**SFN 14-3-3 protein sigma, Macaca mulatta**

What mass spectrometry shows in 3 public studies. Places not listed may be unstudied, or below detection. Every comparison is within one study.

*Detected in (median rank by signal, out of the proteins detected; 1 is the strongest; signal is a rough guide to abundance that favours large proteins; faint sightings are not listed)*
- spleen: #28 of 6400 (1 study)
- pituitary gland: #62 of 7200 (1 study)
- hypothalamus: #61 of 6100 (1 study)
- supramarginal gyrus: #68 of 6200 (1 study)
- facial skin: #100 of 3400 (1 study)
- fallopian tube: #140 of 6400 (1 study)
- ileocecum: #140 of 5300 (1 study)
- skin of back: #150 of 5300 (1 study)
- duodenum: #170 of 5900 (1 study)
- ovary: #160 of 4400 (1 study)
- hippocampus: #200 of 5800 (1 study)
- heart: #170 of 3300 (1 study)
- thyroid gland: #210 of 5000 (1 study)
- femoral vein: #210 of 3300 (1 study)
- lung: #320 of 6200 (1 study)
- adrenal gland: #410 of 7100 (1 study)
- thymus: #430 of 6800 (1 study)
- pancreas: #490 of 5300 (1 study)
- kidney: #920 of 5900 (1 study)
- seminal plasma: #570 of 1600 (1 study)
- stomach: #1400 of 6600 (1 study)
- cecum: #1700 of 6500 (1 study)
- aortic arch: #1800 of 4800 (1 study)

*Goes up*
- albumin-depleted amniotic fluid from pregnant rhesus macaques | gestation day 110 vs day 85 | 2.4x (n=7)
- albumin-depleted amniotic fluid from pregnant rhesus macaques | gestation day 135 vs day 85 | 1.4x (n=7)

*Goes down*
- albumin-depleted amniotic fluid from pregnant rhesus macaques | gestation day 135 vs day 110 | 1.6x (n=7)